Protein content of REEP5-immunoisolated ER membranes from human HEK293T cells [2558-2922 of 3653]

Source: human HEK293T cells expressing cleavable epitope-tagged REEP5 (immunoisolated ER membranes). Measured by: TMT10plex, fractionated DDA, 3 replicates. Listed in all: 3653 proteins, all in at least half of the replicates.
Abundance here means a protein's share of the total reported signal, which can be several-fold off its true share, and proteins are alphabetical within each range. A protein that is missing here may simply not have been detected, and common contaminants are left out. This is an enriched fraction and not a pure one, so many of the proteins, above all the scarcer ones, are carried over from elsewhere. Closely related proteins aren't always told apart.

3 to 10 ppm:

| gene | protein name |
| --- | --- |
| AAMDC | Mth938 domain-containing protein |
| ABCG2 | Broad substrate specificity ATP-binding cassette transporter ABCG2 |
| ABLIM1 | Actin-binding LIM protein 1 |
| ABT1 | Activator of basal transcription 1 |
| ACTR10 | Actin-related protein 10 |
| AK6 | Adenylate kinase isoenzyme 6 |
| ANKRD13A | Ankyrin repeat domain-containing protein 13A |
| APAF1 | Apoptotic protease-activating factor 1 |
| ARAP1 | Arf-GAP with Rho-GAP domain, ANK repeat and PH domain-containing protein 1 |
| ARF6 | ADP-ribosylation factor 6 |
| ARHGAP12 | Rho GTPase-activating protein 12 |
| ARHGAP39 | Rho GTPase-activating protein 39 |
| ARL10 | ADP-ribosylation factor-like protein 10 |
| ARL6IP6 | ADP-ribosylation factor-like protein 6-interacting protein 6 |
| ARMC10 | Armadillo repeat-containing protein 10 |
| ARPC5L | Actin-related protein 2/3 complex subunit 5-like protein |
| ARRB1 | Beta-arrestin-1 |
| ASAP2 | Arf-GAP with SH3 domain, ANK repeat and PH domain-containing protein 2 |
| ATF2 | Cyclic AMP-dependent transcription factor ATF-2 |
| ATG2B | Autophagy-related protein 2 homolog B |
| ATM | Serine-protein kinase ATM |
| ATP8A1 | Phospholipid-transporting ATPase IA |
| AXIN1 | Axin-1 |
| B4GALNT3 | Beta-1,4-N-acetylgalactosaminyltransferase 3 |
| BCL9 | B-cell CLL/lymphoma 9 protein |
| BCOR | BCL-6 corepressor |
| BIN1 | Myc box-dependent-interacting protein 1 |
| BOLA2 | BolA-like protein 2 |
| BSDC1 | BSD domain-containing protein 1 |
| C1orf21 | Uncharacterized protein C1orf21 |
| CABLES1 | CDK5 and ABL1 enzyme substrate 1 |
| CAPNS1 | Calpain small subunit 1 |
| CASK | Peripheral plasma membrane protein CASK |
| CAVIN1 | Caveolae-associated protein 1 |
| CCDC127 | Coiled-coil domain-containing protein 127 |
| CCDC14 | Coiled-coil domain-containing protein 14 |
| CCDC144CP | Putative coiled-coil domain-containing protein 144C |
| CCDC61 | Centrosomal protein CCDC61 |
| CCHCR1 | Coiled-coil alpha-helical rod protein 1 |
| CCNDBP1 | Cyclin-D1-binding protein 1 |
| CCP110 | Centriolar coiled-coil protein of 110 kDa |
| CDAN1 | Codanin-1 |
| CDK7 | Cyclin-dependent kinase 7 |
| CDKN2A | Cyclin-dependent kinase inhibitor 2A |
| CDKN2AIP | CDKN2A-interacting protein |
| CDON | Cell adhesion molecule-related/down-regulated by oncogenes |
| CDV3 | Protein CDV3 homolog |
| CELSR3 | Cadherin EGF LAG seven-pass G-type receptor 3 |
| CENPC | Centromere protein C |
| CEP112 | Centrosomal protein of 112 kDa |
| CEP120 | Centrosomal protein of 120 kDa |
| CEP72 | Centrosomal protein of 72 kDa |
| CEP83 | Centrosomal protein of 83 kDa |
| CHCHD6 | MICOS complex subunit MIC25 |
| CHMP1A | Charged multivesicular body protein 1a |
| CHMP2A | Charged multivesicular body protein 2a |
| CHN1 | N-chimaerin |
| CIAO2B | Cytosolic iron-sulfur assembly component 2B |
| CILP2 | Cartilage intermediate layer protein 2 |
| CNTLN | Centlein |
| CNTNAP1 | Contactin-associated protein 1 |
| COBL | Protein cordon-bleu |
| COL14A1 | Collagen alpha-1(XIV) chain |
| COMMD8 | COMM domain-containing protein 8 |
| CTSB | Cathepsin B |
| DAAM2 | Disheveled-associated activator of morphogenesis 2 |
| DCAF7 | DDB1- and CUL4-associated factor 7 |
| DCHS1 | Protocadherin-16 |
| DCTPP1 | dCTP pyrophosphatase 1 |
| DDHD1 | Phospholipase DDHD1 |
| DDX52 | Probable ATP-dependent RNA helicase DDX52 |
| DIABLO | Diablo IAP-binding mitochondrial protein |
| DIPK1A | Divergent protein kinase domain 1A |
| DIXDC1 | Dixin |
| DNAJB5 | DnaJ homolog subfamily B member 5 |
| DOHH | Deoxyhypusine hydroxylase |
| DPP8 | Dipeptidyl peptidase 8 |
| DSN1 | Kinetochore-associated protein DSN1 homolog |
| DSTYK | Dual serine/threonine and tyrosine protein kinase |
| DUSP3 | Dual specificity protein phosphatase 3 |
| DVL1 | Segment polarity protein dishevelled homolog DVL-1 |
| DYNC2I1 | Cytoplasmic dynein 2 intermediate chain 1 |
| E2F4 | Transcription factor E2F4 |
| EBP | 3-beta-hydroxysteroid-Delta(8),Delta(7)-isomerase |
| EFR3A | Protein EFR3 homolog A |
| EGFL7 | Epidermal growth factor-like protein 7 |
| EHBP1 | EH domain-binding protein 1 |
| EHD2 | EH domain-containing protein 2 |
| EIF1AD | Probable RNA-binding protein EIF1AD |
| ELOA | Elongin-A |
| EMILIN2 | EMILIN-2 |
| ENGASE | Cytosolic endo-beta-N-acetylglucosaminidase |
| EPC1 | Enhancer of polycomb homolog 1 |
| EPHA3 | Ephrin type-A receptor 3 |
| EPS8 | Epidermal growth factor receptor kinase substrate 8 |
| ERAP1 | Endoplasmic reticulum aminopeptidase 1 |
| EVI5 | Ecotropic viral integration site 5 protein homolog |
| EXO1 | Exonuclease 1 |
| EXOSC6 | Exosome complex component MTR3 |
| FAHD1 | Oxaloacetate tautomerase FAHD1, mitochondrial |
| FAM8A1 | Protein FAM8A1 |
| FCSK | L-fucose kinase |
| FLAD1 | FAD synthase |
| FLRT3 | Leucine-rich repeat transmembrane protein FLRT3 |
| FREM2 | FRAS1-related extracellular matrix protein 2 |
| FRYL | Protein furry homolog-like |
| GAL | Galanin peptides |
| GALE | UDP-glucose 4-epimerase |
| GALNT10 | Polypeptide N-acetylgalactosaminyltransferase 10 |
| GALNT7 | N-acetylgalactosaminyltransferase 7 |
| GCC1 | GRIP and coiled-coil domain-containing protein 1 |
| GCLM | Glutamate--cysteine ligase regulatory subunit |
| GET4 | Golgi to ER traffic protein 4 homolog |
| GIPC3 | PDZ domain-containing protein GIPC3 |
| GLI2 | Zinc finger protein GLI2 |
| GNPTG | N-acetylglucosamine-1-phosphotransferase subunit gamma |
| GOLPH3L | Golgi phosphoprotein 3-like |
| GPCPD1 | Glycerophosphocholine phosphodiesterase GPCPD1 |
| GPRIN3 | G protein-regulated inducer of neurite outgrowth 3 |
| GRAMD1B | Protein Aster-B |
| GRK6 | G protein-coupled receptor kinase 6 |
| GTF2B | Transcription initiation factor IIB |
| H1-5 | Histone H1.5 |
| HERC4 | Probable E3 ubiquitin-protein ligase HERC4 |
| HPS6 | BLOC-2 complex member HPS6 |
| IFNAR1 | Interferon alpha/beta receptor 1 |
| IFT57 | Intraflagellar transport protein 57 homolog |
| IFT70A | Intraflagellar transport protein 70A |
| IL27RA | Interleukin-27 receptor subunit alpha |
| ILDR2 | Immunoglobulin-like domain-containing receptor 2 |
| ING3 | Inhibitor of growth protein 3 |
| IST1 | IST1 homolog |
| JADE1 | Protein Jade-1 |
| JAK1 | Tyrosine-protein kinase JAK1 |
| JUND | Transcription factor JunD |
| KAT7 | Histone acetyltransferase KAT7 |
| KCNA3 | Potassium voltage-gated channel subfamily A member 3 |
| KCTD6 | BTB/POZ domain-containing protein KCTD6 |
| KDM1B | Lysine-specific histone demethylase 2 |
| KDM4A | Lysine-specific demethylase 4A |
| KIAA0930 | Uncharacterized protein KIAA0930 |
| KLHL18 | Kelch-like protein 18 |
| KLHL20 | Kelch-like protein 20 |
| KLHL9 | Kelch-like protein 9 |
| KLRG2 | Killer cell lectin-like receptor subfamily G member 2 |
| KMT2D | Histone-lysine N-methyltransferase 2D |
| KTI12 | Protein KTI12 homolog |
| L3MBTL2 | Lethal(3)malignant brain tumor-like protein 2 |
| LCMT2 | tRNA wybutosine-synthesizing protein 4 |
| LENG1 | Leukocyte receptor cluster member 1 |
| LPIN2 | Phosphatidate phosphatase LPIN2 |
| LRFN1 | Leucine-rich repeat and fibronectin type III domain-containing protein 1 |
| LRP8 | Low-density lipoprotein receptor-related protein 8 |
| LRSAM1 | E3 ubiquitin-protein ligase LRSAM1 |
| LSM1 | U6 snRNA-associated Sm-like protein LSm1 |
| LZTS2 | Leucine zipper putative tumor suppressor 2 |
| MAD2L1BP | MAD2L1-binding protein |
| MAK16 | Protein MAK16 homolog |
| MAN2A2 | Alpha-mannosidase 2x |
| MAP2K3 | Dual specificity mitogen-activated protein kinase kinase 3 |
| MAP3K6 | Mitogen-activated protein kinase kinase kinase 6 |
| MAPKAPK2 | MAP kinase-activated protein kinase 2 |
| MARK1 | Serine/threonine-protein kinase MARK1 |
| MARK3 | MAP/microtubule affinity-regulating kinase 3 |
| MAVS | Mitochondrial antiviral-signaling protein |
| MBTD1 | MBT domain-containing protein 1 |
| MCL1 | Induced myeloid leukemia cell differentiation protein Mcl-1 |
| MECOM | Histone-lysine N-methyltransferase MECOM |
| MEX3A | RNA-binding protein MEX3A |
| MEX3D | RNA-binding protein MEX3D |
| MFGE8 | Lactadherin |
| MFSD10 | Major facilitator superfamily domain-containing protein 10 |
| MLX | Max-like protein X |
| MOCS2 | Molybdopterin synthase catalytic subunit |
| MPHOSPH8 | M-phase phosphoprotein 8 |
| MPHOSPH9 | M-phase phosphoprotein 9 |
| MPV17L2 | Mpv17-like protein 2 |
| MRFAP1 | MORF4 family-associated protein 1 |
| MRPL13 | Large ribosomal subunit protein uL13m |
| MSL1 | Male-specific lethal 1 homolog |
| MTF2 | Metal-response element-binding transcription factor 2 |
| MTM1 | Myotubularin |
| MTMR3 | Phosphatidylinositol-3,5-bisphosphate 3-phosphatase MTMR3 |
| MTMR9 | Myotubularin-related protein 9 |
| MUL1 | Mitochondrial ubiquitin ligase activator of NFKB 1 |
| MYO5C | Unconventional myosin-Vc |
| MYO9A | Unconventional myosin-IXa |
| NAA20 | N-alpha-acetyltransferase 20 |
| NAF1 | H/ACA ribonucleoprotein complex non-core subunit NAF1 |
| NAXE | NAD(P)H-hydrate epimerase |
| NBEAL1 | Neurobeachin-like protein 1 |
| NBR1 | Next to BRCA1 gene 1 protein |
| NCOR2 | Nuclear receptor corepressor 2 |
| NDFIP1 | NEDD4 family-interacting protein 1 |
| NDUFC2 | NADH dehydrogenase [ubiquinone] 1 subunit C2 |
| NDUFV1 | NADH dehydrogenase [ubiquinone] flavoprotein 1, mitochondrial |
| NECTIN3 | Nectin-3 |
| NEK1 | Serine/threonine-protein kinase Nek1 |
| NELL2 | Protein kinase C-binding protein NELL2 |
| NETO2 | Neuropilin and tolloid-like protein 2 |
| NEU3 | Sialidase-3 |
| NFKBIB | NF-kappa-B inhibitor beta |
| NHERF2 | Na(+)/H(+) exchange regulatory cofactor NHE-RF2 |
| NLGN1 | Neuroligin-1 |
| NOP53 | Ribosome biogenesis protein NOP53 |
| NPHP3 | Nephrocystin-3 |
| NR2F1 | COUP transcription factor 1 |
| NR3C1 | Glucocorticoid receptor |
| NSUN4 | 5-cytosine rRNA methyltransferase NSUN4 |
| NUDT2 | Bis(5'-nucleosyl)-tetraphosphatase [asymmetrical] |
| NUDT7 | Peroxisomal coenzyme A diphosphatase NUDT7 |
| NUS1 | Dehydrodolichyl diphosphate synthase complex subunit NUS1 |
| OCA2 | P protein |
| OCRL | Inositol polyphosphate 5-phosphatase OCRL |
| PALM2AKAP2 | PALM2-AKAP2 fusion protein |
| PARP4 | Protein mono-ADP-ribosyltransferase PARP4 |
| PARVA | Alpha-parvin |
| PAXIP1 | PAX-interacting protein 1 |
| PCNP | PEST proteolytic signal-containing nuclear protein |
| PDZRN3 | E3 ubiquitin-protein ligase PDZRN3 |
| PEAK1 | Inactive tyrosine-protein kinase PEAK1 |
| PFKFB4 | 6-phosphofructo-2-kinase/fructose-2,6-bisphosphatase 4 |
| PHF8 | Histone lysine demethylase PHF8 |
| PHKG2 | Phosphorylase b kinase gamma catalytic chain, liver/testis isoform |
| PHLDB2 | Pleckstrin homology-like domain family B member 2 |
| PHTF2 | Protein PHTF2 |
| PIGQ | Phosphatidylinositol N-acetylglucosaminyltransferase subunit Q |
| PIK3C3 | Phosphatidylinositol 3-kinase catalytic subunit type 3 |
| PIP4P1 | Type 1 phosphatidylinositol 4,5-bisphosphate 4-phosphatase |
| PLCB1 | 1-phosphatidylinositol 4,5-bisphosphate phosphodiesterase beta-1 |
| PLD1 | Phospholipase D1 |
| PLEKHH3 | Pleckstrin homology domain-containing family H member 3 |
| PLXNA3 | Plexin-A3 |
| POLR3E | DNA-directed RNA polymerase III subunit RPC5 |
| PPP1R10 | Serine/threonine-protein phosphatase 1 regulatory subunit 10 |
| PRDM2 | PR domain zinc finger protein 2 |
| PRKAA1 | 5'-AMP-activated protein kinase catalytic subunit alpha-1 |
| PRKCE | Protein kinase C epsilon type |
| PRKCQ | Protein kinase C theta type |
| PRR11 | Proline-rich protein 11 |
| PRUNE1 | Exopolyphosphatase PRUNE1 |
| PSMC3IP | Homologous-pairing protein 2 homolog |
| PSMG1 | Proteasome assembly chaperone 1 |
| PTER | N-acetyltaurine hydrolase |
| PTPN9 | Tyrosine-protein phosphatase non-receptor type 9 |
| PTRHD1 | Putative peptidyl-tRNA hydrolase PTRHD1 |
| PYM1 | Partner of Y14 and mago |
| QTRT1 | Queuine tRNA-ribosyltransferase catalytic subunit 1 |
| RASA2 | Ras GTPase-activating protein 2 |
| RBM7 | RNA-binding protein 7 |
| RC3H2 | Roquin-2 |
| RELT | Tumor necrosis factor receptor superfamily member 19L |
| REPIN1 | DNA-binding protein REPIN1 |
| RET | Proto-oncogene tyrosine-protein kinase receptor Ret |
| RFTN1 | Raftlin |
| RHBDF2 | Inactive rhomboid protein 2 |
| RIDA | 2-iminobutanoate/2-iminopropanoate deaminase |
| RIMS4 | Regulating synaptic membrane exocytosis protein 4 |
| RNPS1 | RNA-binding protein with serine-rich domain 1 |
| ROBO2 | Roundabout homolog 2 |
| RPGR | X-linked retinitis pigmentosa GTPase regulator |
| RPS6KC1 | Ribosomal protein S6 kinase delta-1 |
| RRN3 | RNA polymerase I-specific transcription initiation factor RRN3 |
| RRP7A | Ribosomal RNA-processing protein 7 homolog A |
| RSF1 | Remodeling and spacing factor 1 |
| RXRB | Retinoic acid receptor RXR-beta |
| SARM1 | NAD(+) hydrolase SARM1 |
| SCARA3 | Scavenger receptor class A member 3 |
| SCLY | Selenocysteine lyase |
| SEC22A | Vesicle-trafficking protein SEC22a |
| SEMA3C | Semaphorin-3C |
| SEMA4B | Semaphorin-4B |
| SENP1 | Sentrin-specific protease 1 |
| SENP7 | Sentrin-specific protease 7 |
| SETX | Probable helicase senataxin |
| SEZ6L2 | Seizure 6-like protein 2 |
| SF3B6 | Splicing factor 3B subunit 6 |
| SH3PXD2A | SH3 and PX domain-containing protein 2A |
| SHOC2 | Leucine-rich repeat protein SHOC-2 |
| SIRPA | Tyrosine-protein phosphatase non-receptor type substrate 1 |
| SLC23A2 | Solute carrier family 23 member 2 |
| SLC25A20 | Mitochondrial carnitine/acylcarnitine carrier protein |
| SLC30A6 | Zinc transporter 6 |
| SLC30A9 | Proton-coupled zinc antiporter SLC30A9, mitochondrial |
| SLC35A2 | UDP-galactose translocator |
| SLC45A4 | Solute carrier family 45 member 4 |
| SMARCAL1 | SWI/SNF-related matrix-associated actin-dependent regulator of chromatin subfamily A-like protein 1 |
| SMARCD2 | SWI/SNF-related matrix-associated actin-dependent regulator of chromatin subfamily D member 2 |
| SMCR8 | Guanine nucleotide exchange protein SMCR8 |
| SMG6 | Telomerase-binding protein EST1A |
| SMIM19 | Small integral membrane protein 19 |
| SMIM26 | Small integral membrane protein 26 |
| SMYD4 | Protein-lysine N-methyltransferase SMYD4 |
| SNAP23 | Synaptosomal-associated protein 23 |
| SNRPGP15 | Putative small nuclear ribonucleoprotein G-like protein 15 |
| SNX25 | Sorting nexin-25 |
| SNX30 | Sorting nexin-30 |
| SOX5 | Transcription factor SOX-5 |
| SOX6 | Transcription factor SOX-6 |
| SPICE1 | Spindle and centriole-associated protein 1 |
| SPNS1 | Protein spinster homolog 1 |
| STAM2 | Signal transducing adapter molecule 2 |
| STMN3 | Stathmin-3 |
| STX16 | Syntaxin-16 |
| TADA1 | Transcriptional adapter 1 |
| TAF1C | TATA box-binding protein-associated factor RNA polymerase I subunit C |
| TAF6 | Transcription initiation factor TFIID subunit 6 |
| TAF9 | Transcription initiation factor TFIID subunit 9 |
| TAF9B | Transcription initiation factor TFIID subunit 9B |
| TANGO6 | Transport and Golgi organization protein 6 homolog |
| TBC1D9B | TBC1 domain family member 9B |
| TCF12 | Transcription factor 12 |
| TDP1 | Tyrosyl-DNA phosphodiesterase 1 |
| TECPR1 | Tectonin beta-propeller repeat-containing protein 1 |
| TEDC1 | Tubulin epsilon and delta complex protein 1 |
| TERF2 | Telomeric repeat-binding factor 2 |
| TET1 | Methylcytosine dioxygenase TET1 |
| TFE3 | Transcription factor E3 |
| TICRR | Treslin |
| TLCD1 | TLC domain-containing protein 1 |
| TMC7 | Transmembrane channel-like protein 7 |
| TMEFF1 | Tomoregulin-1 |
| TMEM38A | Trimeric intracellular cation channel type A |
| TMEM59 | Transmembrane protein 59 |
| TMEM67 | Meckelin |
| TNRC18 | Trinucleotide repeat-containing gene 18 protein |
| TRAF3IP1 | TRAF3-interacting protein 1 |
| TRIM41 | E3 ubiquitin-protein ligase TRIM41 |
| TRIM71 | E3 ubiquitin-protein ligase TRIM71 |
| TRIOBP | TRIO and F-actin-binding protein |
| TRIP6 | Thyroid receptor-interacting protein 6 |
| TRMT1 | tRNA (guanine(26)-N(2))-dimethyltransferase |
| TRPM4 | Transient receptor potential cation channel subfamily M member 4 |
| TSPAN6 | Tetraspanin-6 |
| TSSC4 | U5 small nuclear ribonucleoprotein TSSC4 |
| TTC3 | E3 ubiquitin-protein ligase TTC3 |
| TTC31 | Tetratricopeptide repeat protein 31 |
| TYRO3 | Tyrosine-protein kinase receptor TYRO3 |
| UBE2H | Ubiquitin-conjugating enzyme E2 H |
| UBP1 | Upstream-binding protein 1 |
| UGCG | Ceramide glucosyltransferase |
| UPF3A | Regulator of nonsense transcripts 3A |
| USP36 | Ubiquitin carboxyl-terminal hydrolase 36 |
| USP54 | Ubiquitin carboxyl-terminal hydrolase 54 |
| VASP | Vasodilator-stimulated phosphoprotein |
| VIRMA | Protein virilizer homolog |
| VPS13B | Intermembrane lipid transfer protein VPS13B |
| VPS35L | VPS35 endosomal protein-sorting factor-like |
| VTA1 | Vacuolar protein sorting-associated protein VTA1 homolog |
| WDR35 | WD repeat-containing protein 35 |
| WDR83 | WD repeat domain-containing protein 83 |
| WDR89 | WD repeat-containing protein 89 |
| ZBTB34 | Zinc finger and BTB domain-containing protein 34 |
| ZBTB5 | Zinc finger and BTB domain-containing protein 5 |
| ZC3HAV1L | Zinc finger CCCH-type antiviral protein 1-like |
| ZFYVE26 | Zinc finger FYVE domain-containing protein 26 |
| ZNF121 | Zinc finger protein 121 |
| ZNF16 | Zinc finger protein 16 |
| ZNF451 | E3 SUMO-protein ligase ZNF451 |
| ZNF611 | Zinc finger protein 611 |
| ZNF624 | Zinc finger protein 624 |
| ZNF646 | Zinc finger protein 646 |
| ZNF655 | Zinc finger protein 655 |
| ZNF728 | Zinc finger protein 728 |
| ZNF770 | Zinc finger protein 770 |